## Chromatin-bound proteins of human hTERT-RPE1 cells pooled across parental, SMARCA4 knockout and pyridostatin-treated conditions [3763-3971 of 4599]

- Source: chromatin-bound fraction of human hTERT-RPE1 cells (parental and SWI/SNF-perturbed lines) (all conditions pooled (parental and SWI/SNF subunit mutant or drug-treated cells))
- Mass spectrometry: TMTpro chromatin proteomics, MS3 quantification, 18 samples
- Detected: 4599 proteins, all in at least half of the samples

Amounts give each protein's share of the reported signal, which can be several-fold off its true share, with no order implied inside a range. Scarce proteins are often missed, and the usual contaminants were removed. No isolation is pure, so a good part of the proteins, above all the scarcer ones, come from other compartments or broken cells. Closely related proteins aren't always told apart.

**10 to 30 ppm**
gene,accession,description
ABCC5,O15440,ATP-binding cassette sub-family C member 5
ABCD1,P33897,ATP-binding cassette sub-family D member 1
ADAMTS1,Q9UHI8,A disintegrin and metalloproteinase with thrombospondin motifs 1
AKR1B1,P15121,Aldo-keto reductase family 1 member B1
AKR1C4,P17516,Aldo-keto reductase family 1 member C4
ALG1,Q9BT22,Chitobiosyldiphosphodolichol beta-mannosyltransferase
AP1S2,P56377,AP-1 complex subunit sigma-2
APOE,P02649,Apolipoprotein E
ARFGEF2,Q9Y6D5,Brefeldin A-inhibited guanine nucleotide-exchange protein 2
ARL8A,Q96BM9,ADP-ribosylation factor-like protein 8A
ARMC10,Q8N2F6,Armadillo repeat-containing protein 10
ATP6AP1,Q15904,V-type proton ATPase subunit S1
BCAP29,Q9UHQ4,B-cell receptor-associated protein 29
BLM,P54132,RecQ-like DNA helicase BLM
BLZF1,Q9H2G9,Golgin-45
BMPR2,Q13873,Bone morphogenetic protein receptor type-2
C14orf93,Q9H972,Uncharacterized protein C14orf93
C1orf198,Q9H425,Uncharacterized protein C1orf198
C3,P01024,Complement C3
CARS1,P49589,"Cysteine--tRNA ligase, cytoplasmic"
CASP8AP2,Q9UKL3,CASP8-associated protein 2
CAST,P20810,Calpastatin
CC2D2A,Q9P2K1,Coiled-coil and C2 domain-containing protein 2A
CCNC,P24863,Cyclin-C
CDCA5,Q96FF9,Sororin
CDK4,P11802,Cyclin-dependent kinase 4
CENPW,Q5EE01,Centromere protein W
CLCN3,P51790,H(+)/Cl(-) exchange transporter 3
CLIP2,Q9UDT6,CAP-Gly domain-containing linker protein 2
CNOT11,Q9UKZ1,CCR4-NOT transcription complex subunit 11
CNOT7,Q9UIV1,CCR4-NOT transcription complex subunit 7
CNPY2,Q9Y2B0,Protein canopy homolog 2
COL1A1,P02452,Collagen alpha-1(I) chain
COMT,P21964,Catechol O-methyltransferase
COX7C,P15954,"Cytochrome c oxidase subunit 7C, mitochondrial"
CSNK1G1,Q9HCP0,Casein kinase I isoform gamma-1
CSNK1G3,Q9Y6M4,Casein kinase I isoform gamma-3
CTBP1,Q13363,C-terminal-binding protein 1
CXXC1,Q9P0U4,CXXC-type zinc finger protein 1
DEDD,O75618,Death effector domain-containing protein
DMD,P11532,Dystrophin
DNAJC21,Q5F1R6,DnaJ homolog subfamily C member 21
DOCK5,Q9H7D0,Dedicator of cytokinesis protein 5
DPP3,Q9NY33,Dipeptidyl peptidase 3
DUS3L,Q96G46,tRNA-dihydrouridine(47) synthase [NAD(P)(+)]-like
EIF2B4,Q9UI10,Translation initiation factor eIF2B subunit delta
EIF4E,P06730,Eukaryotic translation initiation factor 4E
EMC8,O43402,ER membrane protein complex subunit 8
EPHA4,P54764,Ephrin type-A receptor 4
ERG28,Q9UKR5,Ergosterol biosynthetic protein 28 homolog
ERMP1,Q7Z2K6,Endoplasmic reticulum metallopeptidase 1
F13A1,P00488,Coagulation factor XIII A chain
FADS1,O60427,Acyl-CoA (8-3)-desaturase
FAM171A1,Q5VUB5,Protein FAM171A1
FARP2,O94887,"FERM, ARHGEF and pleckstrin domain-containing protein 2"
FBLIM1,Q8WUP2,Filamin-binding LIM protein 1
FBXL20,Q96IG2,F-box/LRR-repeat protein 20
FHL1,Q13642,Four and a half LIM domains protein 1
FMR1,Q06787,Fragile X messenger ribonucleoprotein 1
FOXP4,Q8IVH2,Forkhead box protein P4
FTH1,P02794,Ferritin heavy chain
GET3,O43681,ATPase GET3
GMPPA,Q96IJ6,Mannose-1-phosphate guanylyltransferase regulatory subunit alpha
GNL1,P36915,Guanine nucleotide-binding protein-like 1
GNPDA1,P46926,Glucosamine-6-phosphate deaminase 1
GNS,P15586,N-acetylglucosamine-6-sulfatase
GOLPH3L,Q9H4A5,Golgi phosphoprotein 3-like
GPANK1,O95872,G patch domain and ankyrin repeat-containing protein 1
GPX8,Q8TED1,Probable glutathione peroxidase 8
GRAMD2B,Q96HH9,GRAM domain-containing protein 2B
GRB10,Q13322,Growth factor receptor-bound protein 10
GRB2,P62993,Growth factor receptor-bound protein 2
GYS1,P13807,"Glycogen [starch] synthase, muscle"
HHIP,Q96QV1,Hedgehog-interacting protein
HMGCS1,Q01581,"Hydroxymethylglutaryl-CoA synthase, cytoplasmic"
HMGN3,Q15651,High mobility group nucleosome-binding domain-containing protein 3
HTRA1,Q92743,Serine protease HTRA1
IKBKG,Q9Y6K9,NF-kappa-B essential modulator
ING4,Q9UNL4,Inhibitor of growth protein 4
ITPRIP,Q8IWB1,"Inositol 1,4,5-trisphosphate receptor-interacting protein"
LAMA5,O15230,Laminin subunit alpha-5
LLGL1,Q15334,Lethal(2) giant larvae protein homolog 1
LOXL1,Q08397,Lysyl oxidase homolog 1
LYPLA1,O75608,Acyl-protein thioesterase 1
MAB21L1,Q13394,Putative nucleotidyltransferase MAB21L1
MAPKAPK2,P49137,MAP kinase-activated protein kinase 2
ME2,P23368,"NAD-dependent malic enzyme, mitochondrial"
MED19,A0JLT2,Mediator of RNA polymerase II transcription subunit 19
MED21,Q13503,Mediator of RNA polymerase II transcription subunit 21
MED27,Q6P2C8,Mediator of RNA polymerase II transcription subunit 27
MED30,Q96HR3,Mediator of RNA polymerase II transcription subunit 30
MFGE8,Q08431,Lactadherin
MGAT4B,Q9UQ53,"Alpha-1,3-mannosyl-glycoprotein 4-beta-N-acetylglucosaminyltransferase B"
MICAL1,Q8TDZ2,[F-actin]-monooxygenase MICAL1
MICALL1,Q8N3F8,MICAL-like protein 1
MITD1,Q8WV92,MIT domain-containing protein 1
MLF2,Q15773,Myeloid leukemia factor 2
MMTAG2,Q9BU76,Multiple myeloma tumor-associated protein 2
MRM1,Q6IN84,"rRNA methyltransferase 1, mitochondrial"
MRPL33,O75394,Large ribosomal subunit protein bL33m
MRPL53,Q96EL3,Large ribosomal subunit protein mL53
MRPS16,Q9Y3D3,Small ribosomal subunit protein bS16m
MRPS28,Q9Y2Q9,Small ribosomal subunit protein bS1m
NFATC3,Q12968,"Nuclear factor of activated T-cells, cytoplasmic 3"
NOL4L,Q96MY1,Nucleolar protein 4-like
NRP2,O60462,Neuropilin-2
NSL1,Q96IY1,Kinetochore-associated protein NSL1 homolog
NTPCR,Q9BSD7,Cancer-related nucleoside-triphosphatase
NUCKS1,Q9H1E3,Nuclear ubiquitous casein and cyclin-dependent kinase substrate 1
OPTN,Q96CV9,Optineurin
PARP2,Q9UGN5,Poly [ADP-ribose] polymerase 2
PDCD7,Q8N8D1,Programmed cell death protein 7
PDLIM2,Q96JY6,PDZ and LIM domain protein 2
PDPK1,O15530,3-phosphoinositide-dependent protein kinase 1
PET100,P0DJ07,"Protein PET100 homolog, mitochondrial"
PKD2,Q13563,Polycystin-2
PLEKHA5,Q9HAU0,Pleckstrin homology domain-containing family A member 5
PLPP4,Q5VZY2,Phospholipid phosphatase 4
PLXNA1,Q9UIW2,Plexin-A1
PM20D2,Q8IYS1,Xaa-Arg dipeptidase
PNMA2,Q9UL42,Paraneoplastic antigen Ma2
PNP,P00491,Purine nucleoside phosphorylase
POLR3E,Q9NVU0,DNA-directed RNA polymerase III subunit RPC5
PPP1CC,P36873,Serine/threonine-protein phosphatase PP1-gamma catalytic subunit
PPP6R1,Q9UPN7,Serine/threonine-protein phosphatase 6 regulatory subunit 1
PRDM15,P57071,PR domain zinc finger protein 15
PSMB3,P49720,Proteasome subunit beta type-3
PSMD7,P51665,26S proteasome non-ATPase regulatory subunit 7
PSMD8,P48556,26S proteasome non-ATPase regulatory subunit 8
PTPN11,Q06124,Tyrosine-protein phosphatase non-receptor type 11
PYCR3,Q53H96,Pyrroline-5-carboxylate reductase 3
PYGL,P06737,"Glycogen phosphorylase, liver form"
QPCTL,Q9NXS2,Glutaminyl-peptide cyclotransferase-like protein
RAB27B,O00194,Ras-related protein Rab-27B
RCC1L,Q96I51,RCC1-like G exchanging factor-like protein
RETSAT,Q6NUM9,"All-trans-retinol 13,14-reductase"
RFT1,Q96AA3,Man(5)GlcNAc(2)-PP-dolichol translocation protein RFT1
RFX2,P48378,DNA-binding protein RFX2
RHOQ,P17081,Rho-related GTP-binding protein RhoQ
RIN1,Q13671,Ras and Rab interactor 1
RNF121,Q9H920,E3 ubiquitin ligase RNF121
RPS27A,P62979,Ubiquitin-ribosomal protein eS31 fusion protein
RRAGB,Q5VZM2,Ras-related GTP-binding protein B
RRAGC,Q9HB90,Ras-related GTP-binding protein C
SAMD4A,Q9UPU9,Protein Smaug homolog 1
SCCPDH,Q8NBX0,Saccharopine dehydrogenase-like oxidoreductase
SEC61B,P60468,Protein transport protein Sec61 subunit beta
SGF29,Q96ES7,SAGA-associated factor 29
SH3GLB1,Q9Y371,Endophilin-B1
SH3GLB2,Q9NR46,Endophilin-B2
SHMT1,P34896,"Serine hydroxymethyltransferase, cytosolic"
SIPA1L1,O43166,Signal-induced proliferation-associated 1-like protein 1
SLC1A5,Q15758,Neutral amino acid transporter B(0)
SLC25A19,Q9HC21,Mitochondrial thiamine pyrophosphate carrier
SLC25A20,O43772,Mitochondrial carnitine/acylcarnitine carrier protein
SLC25A40,Q8TBP6,Mitochondrial glutathione transporter SLC25A40
SLC33A1,O00400,Acetyl-coenzyme A transporter 1
SMAP1,Q8IYB5,Stromal membrane-associated protein 1
SNRNP35,Q16560,U11/U12 small nuclear ribonucleoprotein 35 kDa protein
SNX33,Q8WV41,Sorting nexin-33
SNX5,Q9Y5X3,Sorting nexin-5
SPAG5,Q96R06,Sperm-associated antigen 5
SPAG9,O60271,C-Jun-amino-terminal kinase-interacting protein 4
SPRYD4,Q8WW59,SPRY domain-containing protein 4
SPTLC1,O15269,Serine palmitoyltransferase 1
SPTY2D1,Q68D10,Protein SPT2 homolog
SRSF11,Q05519,Serine/arginine-rich splicing factor 11
STK10,O94804,Serine/threonine-protein kinase 10
STX3,Q13277,Syntaxin-3
SYNC,Q9H7C4,Syncoilin
TAF6L,Q9Y6J9,TAF6-like RNA polymerase II p300/CBP-associated factor-associated factor 65 kDa subunit 6L
TAPBP,O15533,Tapasin
TBC1D23,Q9NUY8,TBC1 domain family member 23
TBC1D5,Q92609,TBC1 domain family member 5
THYN1,Q9P016,Thymocyte nuclear protein 1
TMED5,Q9Y3A6,Transmembrane emp24 domain-containing protein 5
TMEM47,Q9BQJ4,Transmembrane protein 47
TMEM59,Q9BXS4,Transmembrane protein 59
TMEM94,Q12767,Transmembrane protein 94
TNIP1,Q15025,TNFAIP3-interacting protein 1
TPRG1L,Q5T0D9,Tumor protein p63-regulated gene 1-like protein
TRAPPC11,Q7Z392,Trafficking protein particle complex subunit 11
TRIM13,O60858,E3 ubiquitin-protein ligase TRIM13
TRIM35,Q9UPQ4,E3 ubiquitin-protein ligase TRIM35
TRIM59,Q8IWR1,Tripartite motif-containing protein 59
TRIP10,Q15642,Cdc42-interacting protein 4
TRMT6,Q9UJA5,tRNA (adenine(58)-N(1))-methyltransferase non-catalytic subunit TRM6
TRMT61A,Q96FX7,tRNA (adenine(58)-N(1))-methyltransferase catalytic subunit TRMT61A
TSPO,P30536,Translocator protein
TVP23C,Q96ET8,Golgi apparatus membrane protein TVP23 homolog C
UAP1,Q16222,UDP-N-acetylhexosamine pyrophosphorylase
UBE2D2,P62837,Ubiquitin-conjugating enzyme E2 D2
UBLCP1,Q8WVY7,Ubiquitin-like domain-containing CTD phosphatase 1
UBN2,Q6ZU65,Ubinuclein-2
UQCRQ,O14949,Cytochrome b-c1 complex subunit 8
VASN,Q6EMK4,Vasorin
VPS37A,Q8NEZ2,Vacuolar protein sorting-associated protein 37A
VPS53,Q5VIR6,Vacuolar protein sorting-associated protein 53 homolog
VPS72,Q15906,Vacuolar protein sorting-associated protein 72 homolog
WASF2,Q9Y6W5,Actin-binding protein WASF2
WDR19,Q8NEZ3,WD repeat-containing protein 19
WRNIP1,Q96S55,ATPase WRNIP1
XPNPEP1,Q9NQW7,Xaa-Pro aminopeptidase 1
YIF1B,Q5BJH7,Protein YIF1B
YWHAG,P61981,14-3-3 protein gamma
ZMYM2,Q9UBW7,Zinc finger MYM-type protein 2
ZNF174,Q15697,Zinc finger protein 174
ZNF197,O14709,Zinc finger protein 197
ZNF319,Q9P2F9,Zinc finger protein 319